## Mouse NSC-34 nuclear proteins captured by Malat1 fragment 3 versus a control RNA

The long non-coding RNA Malat1 accumulates in the nucleus. Here the third of its 14 consecutive 500-nucleotide segments, counted from the 5′ end, was transcribed in vitro with a biotin-binding aptamer tag. The segment was used as bait on streptavidin beads in nuclear extract of mouse NSC-34 motor-neuron-like cells. Captured proteins were compared with those on an unrelated control RNA using dimethyl labels with a label swap.

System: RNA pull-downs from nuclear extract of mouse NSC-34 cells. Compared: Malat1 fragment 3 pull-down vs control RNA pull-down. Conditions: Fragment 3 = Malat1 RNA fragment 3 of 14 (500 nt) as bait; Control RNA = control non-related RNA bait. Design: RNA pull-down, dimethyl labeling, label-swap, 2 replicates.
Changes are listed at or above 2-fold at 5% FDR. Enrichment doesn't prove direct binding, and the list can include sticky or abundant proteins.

Of 604 proteins compared, 10 were enriched.

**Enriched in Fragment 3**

| Symbol | Protein name | Fold change | Consistent replicates |
| --- | --- | --- | --- |
| Hnrnpa2b1 | Heterogeneous nuclear ribonucleoproteins A2/B1 | 5.4× | 2/2 |
| Hnrnpa1 | Heterogeneous nuclear ribonucleoprotein A1 | 4× | 2/2 |
| Hmgb1 | High mobility group protein B1 | 3.2× | 2/2 |
| Sub1 | Activated RNA polymerase II transcriptional coactivator p15 | 2.9× | 2/2 |
| Arl6ip4 | ADP-ribosylation factor-like protein 6-interacting protein 4 | 2.7× | 2/2 |
| Brd3 | Bromodomain-containing protein 3 | 2.6× | 2/2 |
| Ubtf | Nucleolar transcription factor 1 | 2.6× | 2/2 |
| Dek | Protein DEK | 2.3× | 2/2 |
| Brd2 | Bromodomain-containing protein 2 | 2.2× | 2/2 |
| Nolc1 | Nucleolar and coiled-body phosphoprotein 1 | 2.2× | 2/2 |

hnRNP A1 and A2/B1 lead, followed by chromatin- and nucleolus-associated proteins. These include Hmgb1, the bromodomain proteins Brd2 and Brd3, Dek, the rRNA transcription factor Ubtf and Nolc1. Many of these are highly charged nucleic-acid-binding proteins, and the assay shows binding in extract rather than in living cells.